## Protein content of wild-type male mouse brain hemisphere (cerebellum removed) [1-211 of 6569]

Left brain hemispheres, with the cerebellum removed, were taken from vehicle-treated wild-type male mice and homogenised whole. Proteins were digested and quantified with isobaric TMTpro tags. These animals are the healthy reference for a tauopathy model in a Tau antibody study.

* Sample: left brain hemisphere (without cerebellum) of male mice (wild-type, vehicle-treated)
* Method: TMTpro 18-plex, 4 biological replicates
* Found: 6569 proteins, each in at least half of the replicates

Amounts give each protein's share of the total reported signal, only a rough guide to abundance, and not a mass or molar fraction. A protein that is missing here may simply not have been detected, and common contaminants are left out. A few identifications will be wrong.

1. Sptan1	0.74%
2. Dync1h1	0.57%
3. Sptbn1	0.47%
4. Plec	0.46%
5. Cltc	0.29%
6. Myh10	0.29%
7. Atp1a3	0.29%
8. Hspa8	0.28%
9. Map1a	0.28%
10. Map1b	0.27%
11. Map2	0.27%
12. Sptbn2	0.26%
13. Pkm	0.26%
14. Hsp90ab1	0.26%
15. Hk1	0.25%
16. Ank2	0.24%
17. Macf1	0.24%
18. Aco2	0.24%
19. Atp5f1a	0.24%
20. Tuba1a	0.23%
21. Bsn	0.22%
22. Pclo	0.22%
23. Myo5a	0.21%
24. Plp1	0.21%
25. Nsf	0.2%
26. Dmxl2	0.2%
27. Map6	0.2%
28. Nefl	0.19%
29. Atp5f1b	0.19%
30. Cnp	0.19%
31. Vdac1	0.18%
32. Gapdh	0.18%
33. Ina	0.18%
34. Nefm	0.18%
35. Synj1	0.18%
36. Hspa4	0.17%
37. Fasn	0.17%
38. Immt	0.16%
39. Dnm1	0.16%
40. Canx	0.16%
41. Uba1	0.16%
42. Nefh	0.16%
43. Aldoa	0.15%
44. Mdh1	0.15%
45. Stxbp1	0.14%
46. Calr	0.14%
47. Slc25a4	0.14%
48. Atp1b1	0.14%
49. Dpysl2	0.14%
50. Vcp	0.14%
51. Tnr	0.14%
52. Gpd2	0.14%
53. Ap2b1	0.14%
54. Mdh2	0.14%
55. Ap2a1	0.14%
56. Epb41l3	0.14%
57. Ndufs1	0.14%
58. Camk2a	0.14%
59. Sucla2	0.13%
60. Hspd1	0.13%
61. Dst	0.13%
62. Pdia3	0.13%
63. Atp2b1	0.13%
64. Actn4	0.13%
65. Myh9	0.13%
66. Ogdh	0.13%
67. Itpr1	0.13%
68. Plcb1	0.13%
69. Cadps	0.13%
70. Cntn1	0.13%
71. Atp2a2	0.13%
72. Tpm3	0.12%
73. Got2	0.12%
74. Cyfip2	0.12%
75. Ckb	0.12%
76. Opa1	0.12%
77. Pygm	0.12%
78. Ncam1	0.12%
79. Nfasc	0.12%
80. Syt1	0.12%
81. Tln2	0.12%
82. Anxa6	0.12%
83. Idh3a	0.12%
84. Tubb4b	0.12%
85. Npepps	0.12%
86. Got1	0.12%
87. Stx1b	0.12%
88. Actb	0.11%
89. Rock2	0.11%
90. Eno1	0.11%
91. Atp6v0a1	0.11%
92. Hspa5	0.11%
93. Srcin1	0.11%
94. Lrp1	0.11%
95. Pgk1	0.11%
96. Acly	0.11%
97. Eno2	0.11%
98. Eef2	0.11%
99. Dlat	0.11%
100. Gm20390	0.11%
101. Ppia	0.11%
102. Ncl	0.11%
103. Hspa9	0.11%
104. Hsp90aa1	0.11%
105. Slc25a12	0.11%
106. Gria2	0.11%
107. Wdr1	0.11%
108. Ndufv1	0.11%
109. Atp1a2	0.11%
110. Hspa4l	0.11%
111. Aldh1l1	0.11%
112. Dpp6	0.1%
113. Amph	0.1%
114. Ryr2	0.1%
115. Gdi1	0.1%
116. Gpi	0.1%
117. Dnm1l	0.1%
118. Hadha	0.1%
119. Atp1a1	0.1%
120. Rtn4	0.098%
121. Atp6v1a	0.098%
122. Gap43	0.098%
123. Tomm70	0.097%
124. Gfap	0.097%
125. Sptb	0.097%
126. Eea1	0.096%
127. Cs	0.096%
128. Gnao1	0.095%
129. Stip1	0.095%
130. Eef1a1	0.095%
131. Scrn1	0.094%
132. H1-4	0.094%
133. Pacsin1	0.093%
134. Prdx6	0.092%
135. Tpi1	0.092%
136. Hsp90b1	0.092%
137. Tufm	0.092%
138. Hnrnpa2b1	0.092%
139. Dctn1	0.091%
140. Aldh2	0.091%
141. Usp5	0.09%
142. Actn1	0.089%
143. Rtn1	0.089%
144. Vdac2	0.089%
145. Ank3	0.088%
146. Gprin1	0.088%
147. Syne1	0.088%
148. Glud1	0.088%
149. Cct8	0.087%
150. Hspa12a	0.087%
151. Pc	0.087%
152. Dld	0.087%
153. Pi4ka	0.087%
154. Uqcrfs1	0.086%
155. Ckap5	0.086%
156. Ap3d1	0.085%
157. Matr3	0.085%
158. Kif5b	0.084%
159. Pfkm	0.084%
160. Acat1	0.084%
161. Snca	0.083%
162. Myo18a	0.083%
163. Ogdhl	0.083%
164. Lrpprc	0.082%
165. Vim	0.082%
166. Epb41l1	0.081%
167. Mapt	0.081%
168. Atp5pd	0.081%
169. Nbea	0.08%
170. Alb	0.08%
171. Cct3	0.08%
172. Fh	0.08%
173. Ap2a2	0.08%
174. Epb41l2	0.079%
175. Eif3a	0.079%
176. Bin1	0.079%
177. Map4	0.078%
178. Erc2	0.078%
179. Pgam1	0.078%
180. Letm1	0.078%
181. Tkt	0.077%
182. Cand1	0.077%
183. Pygb	0.077%
184. Slc12a5	0.077%
185. Cct4	0.076%
186. Dlg4	0.076%
187. Cacna2d1	0.076%
188. Map2k1	0.076%
189. Pfkp	0.075%
190. Fscn1	0.075%
191. Crmp1	0.075%
192. Taldo1	0.075%
193. Ddb1	0.075%
194. Syngap1	0.075%
195. Rab1a	0.075%
196. Coro1a	0.074%
197. Tuba4a	0.074%
198. Calm3/Calm2/Calm1	0.074%
199. Prdx5	0.074%
200. Myh14	0.073%
201. Glul	0.073%
202. Ppp2r1a	0.073%
203. Hnrnpa3	0.073%
204. Rtn3	0.073%
205. Basp1	0.073%
206. Plxna4	0.073%
207. Pgm1	0.073%
208. Mog	0.072%
209. Syn1	0.072%
210. Wdr7	0.072%
211. Clip1	0.072%

Large cytoskeletal and synaptic scaffold proteins rank highest, including spectrins, dynein heavy chain, microtubule-associated proteins and the presynaptic scaffolds bassoon and piccolo. Summed reporter intensity favours long proteins with many peptides. Myelin proteins such as proteolipid protein and CNPase, and neurofilaments, reflect the white matter in a whole hemisphere.